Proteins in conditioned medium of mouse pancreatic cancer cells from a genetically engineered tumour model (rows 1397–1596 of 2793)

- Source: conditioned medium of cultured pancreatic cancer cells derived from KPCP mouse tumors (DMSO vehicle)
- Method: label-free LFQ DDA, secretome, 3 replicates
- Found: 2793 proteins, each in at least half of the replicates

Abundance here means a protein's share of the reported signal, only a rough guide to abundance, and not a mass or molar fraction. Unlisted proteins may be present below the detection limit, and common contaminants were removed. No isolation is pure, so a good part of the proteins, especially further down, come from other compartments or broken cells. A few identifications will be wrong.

Rank,Symbol,Accession,Share (ppm),Found in,Usual location
1397,Atp6v1h,Q8BVE3,46,3/3,cytoplasmic vesicle and clathrin-coated vesicle membrane
1398,Opa1,P58281,46,3/3,mitochondrion
1399,Nudt2,P56380,46,3/3,
1400,Glg1,Q61543,46,3/3,cell membrane and Golgi
1401,Sec22b,O08547,46,3/3,endoplasmic reticulum and Golgi
1402,Acot2/Acot1,Q9QYR9,46,3/3,mitochondrion
1403,Pgf,P49764,46,3/3,secreted
1404,Cstf2,Q8BIQ5,46,3/3,nucleus
1405,Rrm2,P11157,46,3/3,cytoplasm and nucleus
1406,Efna5,O08543,46,3/3,cell membrane and membrane
1407,Ca13,Q9D6N1,46,3/3,
1408,Cdk6,Q64261,46,3/3,cytoplasm and nucleus
1409,Sh3bgrl2,Q8BG73,46,3/3,nucleus
1410,Prpsap1,Q9D0M1,45,3/3,
1411,Lsm2,O35900,45,3/3,nucleus
1412,Huwe1,Q7TMY8,45,3/3,cytoplasm and nucleus
1413,Ppa2,Q91VM9,45,3/3,mitochondrion
1414,Ppp3ca,P63328,45,3/3,cytoplasm and cell membrane
1415,Cdk2,P97377,45,3/3,cytoplasm and cytoskeleton
1416,Man1a2,P39098,45,3/3,Golgi
1417,Parva,Q9EPC1,45,2/3,cell junction and focal adhesion
1418,Os9,Q8K2C7,45,3/3,endoplasmic reticulum
1419,Gtf2f2,Q8R0A0,45,3/3,nucleus
1420,Cachd1,Q6PDJ1,44,3/3,membrane
1421,Nrbp1,Q99J45,44,3/3,cytoplasm and cell cortex
1422,Lxn,P70202,44,3/3,cytoplasm
1423,Dsg2,O55111,44,3/3,cell membrane and cell junction
1424,Lepr,P48356,44,3/3,cell membrane and basolateral cell membrane
1425,Icam1,P13597,44,3/3,membrane
1426,Xpo5,Q924C1,44,3/3,nucleus and cytoplasm
1427,Umps,P13439,44,3/3,
1428,Ppp4c,P97470,44,3/3,cytoplasm and nucleus
1429,Scrn2,Q8VCA8,44,3/3,
1430,Cert1,Q9EQG9,44,3/3,cytoplasm and Golgi
1431,Cmas,Q99KK2,44,3/3,nucleus
1432,Osbpl3,Q9DBS9,43,3/3,endoplasmic reticulum and cytoplasm
1433,Entpd6,Q3U0P5,43,3/3,Golgi and secreted
1434,Serpinf1,P97298,43,3/3,secreted and melanosome
1435,Pdcd10,Q8VE70,43,3/3,cytoplasm and Golgi
1436,Rpl7,P14148,43,3/3,cytoplasm
1437,Pcnp,Q6P8I4,43,3/3,nucleus
1438,Mix23,Q8R3Q6,43,3/3,
1439,Ubqln2,Q9QZM0,43,3/3,cytoplasm and nucleus
1440,Tial1,P70318,43,3/3,nucleus and cytoplasm
1441,Abce1,P61222,43,3/3,cytoplasm and mitochondrion
1442,Erp44,Q9D1Q6,43,3/3,endoplasmic reticulum
1443,Nup58,Q8R332,43,3/3,nucleus and nuclear pore complex
1444,Acyp1,P56376,43,3/3,
1445,Elac2,Q80Y81,43,3/3,mitochondrion and nucleus
1446,Pltp,P55065,43,3/3,secreted and nucleus
1447,Stx12,Q9ER00,42,3/3,endosome membrane and Golgi
1448,Acy1,Q99JW2,42,3/3,cytoplasm
1449,Wars1,P32921,42,3/3,cytoplasm
1450,Smc1a,Q9CU62,42,3/3,nucleus and chromosome
1451,Tubb2a/Tubb2b,Q7TMM9,42,3/3,cytoplasm and cytoskeleton
1452,Luc7l,Q9CYI4,42,3/3,
1453,Prkar2a,P12367,42,3/3,cytoplasm and cell membrane
1454,Rps10,A0A3B2W864,42,3/3,
1455,Zpr1,Q62384,42,3/3,nucleus and cytoplasm
1456,H1-4,P43274,42,3/3,nucleus and chromosome
1457,Psip1,Q99JF8,42,3/3,nucleus
1458,Clint1,Q99KN9,42,3/3,cytoplasm and perinuclear region
1459,Pwp1,Q99LL5,42,3/3,nucleus and nucleolus
1460,Golgb1,E9QAH1,42,3/3,
1461,Ubxn1,Q922Y1,42,3/3,cytoplasm
1462,Bola2,Q8BGS2,41,3/3,cytoplasm and nucleus
1463,Kirrel1,Q80W68,41,3/3,cell membrane
1464,Utrn,E9Q6R7,41,3/3,
1465,Ifit2,Q64112,41,3/3,cytoplasm and endoplasmic reticulum
1466,Fah,P35505,41,3/3,
1467,Rpl30,P62889,41,3/3,cytoplasm
1468,Snrpg,P62309,41,3/3,cytoplasm and cytosol
1469,Gipc2,Q9Z2H7,41,3/3,cytoplasm
1470,Cenpe,Q6RT24,41,2/3,cytoplasm and cytoskeleton
1471,Cd109,Q8R422,41,3/3,cell membrane
1472,Hypk,Q9CR41,41,3/3,nucleus and cytoplasm
1473,Stxbp2,Q64324,41,3/3,
1474,Ddx19a,Q61655,41,3/3,cytoplasm and nucleus
1475,Oxsr1,Q6P9R2,41,3/3,cytoplasm
1476,Abi1,Q8CBW3,41,3/3,cytoplasm and nucleus
1477,Dnajc2,P54103,41,3/3,nucleus and cytoplasm
1478,Lypla1,P97823,41,3/3,cytoplasm and cell membrane
1479,Adamtsl4,Q80T21,41,3/3,secreted and extracellular space
1480,Ccn3,Q64299,41,3/3,secreted and cytoplasm
1481,Glb1,P23780,40,3/3,lysosome
1482,Blvrb,Q923D2,40,3/3,cytoplasm
1483,Paip1,Q8VE62,40,3/3,cytoplasm
1484,Slk,O54988,40,3/3,cytoplasm
1485,Snrnp40,Q6PE01,40,3/3,nucleus
1486,Eml2,Q7TNG5,40,3/3,cytoplasm and cytoskeleton
1487,Usp15,Q8R5H1,40,3/3,cytoplasm and nucleus
1488,Exosc9,Q9JHI7,40,3/3,cytoplasm and nucleus
1489,Ppp1cb,P62141,40,3/3,cytoplasm and nucleus
1490,Akr1c12,Q9JLI0,40,3/3,
1491,Fen1,P39749,40,3/3,nucleus and nucleolus
1492,St3gal4,Q91Y74,40,3/3,Golgi
1493,Grwd1,Q810D6,40,3/3,nucleus and nucleolus
1494,Aldh1a1,P24549,40,3/3,cytoplasm and cytosol
1495,Vwa5a,Q99KC8,40,3/3,
1496,Srsf3,P84104,39,3/3,nucleus and cytoplasm
1497,Vill,Q91YD6,39,3/3,
1498,Gmds,Q8K0C9,39,3/3,
1499,Rab2a/Rab2b,P53994,39,3/3,endoplasmic reticulum and melanosome
1500,Aldoc,P05063,39,3/3,
1501,Snx2,Q9CWK8,39,3/3,early endosome membrane and cell projection
1502,Hnrnpdl,Q9Z130,39,3/3,nucleus and cytoplasm
1503,Acbd3,Q8BMP6,39,3/3,Golgi and mitochondrion
1504,Mapk14,P47811,39,3/3,cytoplasm and nucleus
1505,Snrpb2,Q9CQI7,39,3/3,nucleus
1506,Rpl18,P35980,39,3/3,cytoplasm and cytosol
1507,Bcap31,Q61335,38,3/3,endoplasmic reticulum
1508,Ube2m,P61082,38,3/3,
1509,Pdgfd,Q925I7,38,3/3,secreted
1510,Cd47,Q61735,38,3/3,cell membrane
1511,Eif2ak2,Q03963,38,3/3,cytoplasm and nucleus
1512,Cavin2,Q63918,38,3/3,cytoplasm and cytosol
1513,Hnrnpm,Q9D0E1,38,3/3,nucleus
1514,Scyl1,Q9EQC5,38,3/3,cytoplasm and cytoskeleton
1515,Tor1aip2,Q8BYU6,38,3/3,endoplasmic reticulum and nucleus
1516,Pla1a,Q8VI78,38,3/3,secreted
1517,Tma7,Q8K003,38,3/3,
1518,Polr2d,Q9D7M8,38,3/3,nucleus
1519,Hmox2,O70252,38,3/3,microsome membrane and endoplasmic reticulum
1520,Dync1li1,Q8R1Q8,38,3/3,cytoplasm and chromosome
1521,Cnpy4,Q8BQ47,38,3/3,secreted
1522,Ppm1l,Q8BHN0,38,3/3,membrane
1523,Arhgef7,Q9ES28,38,3/3,cell junction and focal adhesion
1524,Nenf,Q9CQ45,38,3/3,secreted and extracellular space
1525,Rai14,Q9EP71,38,3/3,cytoplasm and cytoskeleton
1526,Bax,Q07813,38,3/3,mitochondrion and cytoplasm
1527,Pdcl3,Q8BVF2,37,3/3,cytoplasm and perinuclear region
1528,Polr2b,Q8CFI7,37,3/3,nucleus
1529,Phpt1,Q9DAK9,37,3/3,cytoplasm
1530,Rps20,P60867,37,3/3,cytoplasm
1531,Rps7,P62082,37,3/3,cytoplasm and cytoskeleton
1532,Ap2s1,P62743,37,3/3,cell membrane and membrane
1533,Myo6,Q64331,37,3/3,Golgi and nucleus
1534,Eif2b5,Q8CHW4,37,3/3,cytoplasm and cytosol
1535,Zc3h15,Q3TIV5,37,3/3,cytoplasm and nucleus
1536,Kdm1a,Q6ZQ88,37,3/3,nucleus and chromosome
1537,Atxn2l,Q7TQH0,37,3/3,membrane and cytoplasm
1538,Cdc5l,Q6A068,37,3/3,nucleus and cytoplasm
1539,Adissp,Q9D1K7,37,3/3,secreted
1540,Rrm1,P07742,37,3/3,cytoplasm
1541,Krt7,Q9DCV7,37,3/3,
1542,Ist1,Q9CX00,37,3/3,cytoplasmic vesicle and cytoplasm
1543,Vps4b,P46467,37,3/3,late endosome membrane
1544,Septin10,Q8C650,37,3/3,cytoplasm and cytoskeleton
1545,Atp6v1g1,Q9CR51,37,3/3,apical cell membrane
1546,Gbp7,Q91Z40,36,3/3,cytoplasmic vesicle membrane
1547,Ube2g1,P62254,36,3/3,
1548,Gsdmd,Q9D8T2,36,3/3,cytoplasm and cytosol
1549,Srrm1,Q52KI8,36,3/3,nucleus
1550,Mycbp,Q9EQS3,36,3/3,cytoplasm and nucleus
1551,Armc10,Q9D0L7,36,3/3,endoplasmic reticulum and mitochondrion
1552,Naa10,Q9QY36,36,3/3,cytoplasm and nucleus
1553,Abcf1,Q6P542,36,3/3,cytoplasm and nucleus
1554,Lrp8,Q924X6,36,3/3,cell membrane and secreted
1555,Cdh10,P70408,36,3/3,cell membrane
1556,Upp1,P52624,36,3/3,
1557,Ppm1g,Q61074,36,3/3,nucleus and membrane
1558,Fmr1,P35922,36,3/3,cytoplasm and cytoplasmic ribonucleoprotein granule
1559,Comt,O88587,35,3/3,cytoplasm and cell membrane
1560,Plpbp,Q9Z2Y8,35,3/3,
1561,Mcfd2,Q8K5B2,35,3/3,endoplasmic reticulum and Golgi
1562,Chmp4b,Q9D8B3,35,3/3,cytoplasm and cytosol
1563,Sec23ip,Q6NZC7,35,3/3,cytoplasmic vesicle and copii-coated vesicle membrane
1564,Raly,Q64012,35,3/3,nucleus
1565,Supt6h,Q62383,35,3/3,nucleus
1566,Erp29,P57759,35,3/3,endoplasmic reticulum and melanosome
1567,S100a13,P97352,35,3/3,cytoplasm and secreted
1568,Skic3,F8VPK0,35,3/3,cytoplasm and nucleus
1569,Epdr1,Q99M71,35,3/3,lysosome and secreted
1570,Cbfb,Q08024,35,3/3,nucleus
1571,Ctps2,P70303,35,3/3,
1572,Prpf4,Q9DAW6,35,3/3,nucleus
1573,Oplah,Q8K010,35,3/3,cytoplasm and cytosol
1574,Gcat,O88986,35,3/3,mitochondrion and nucleus
1575,Ctsh,P49935,35,3/3,lysosome
1576,Crtap,Q9CYD3,35,3/3,secreted and extracellular space
1577,Cpne1,Q8C166,35,3/3,nucleus and cytoplasm
1578,Lgals4,Q8K419,35,3/3,
1579,Gnas,P63094,35,3/3,cell membrane
1580,Otud4,B2RRE7,35,3/3,cytoplasm and nucleus
1581,Naxe,Q8K4Z3,34,3/3,mitochondrion and secreted
1582,Pir,Q9D711,34,3/3,nucleus and cytoplasm
1583,Sh3kbp1,Q8R550,34,3/3,cytoplasm and cytoskeleton
1584,Tor4a,Q8BH02,34,3/3,membrane
1585,Pus7,Q91VU7,34,3/3,nucleus
1586,Sdha,Q8K2B3,34,3/3,mitochondrion
1587,Apip,Q9WVQ5,34,3/3,cytoplasm
1588,Cst6,Q9D1B1,34,3/3,
1589,Hspb1,P14602,34,3/3,cytoplasm and nucleus
1590,Exosc2,Q8VBV3,34,3/3,cytoplasm and nucleus
1591,Bphl,Q8R164,34,3/3,mitochondrion
1592,Rpp30,O88796,34,3/3,nucleus and nucleolus
1593,Fkbp10,Q61576,34,3/3,endoplasmic reticulum
1594,Ahcyl2,Q68FL4,34,3/3,cytoplasm and microsome
1595,Map1s,Q8C052,34,3/3,nucleus and cytoplasm
1596,Fxr1,Q61584,34,3/3,cytoplasm and cytoplasmic ribonucleoprotein granule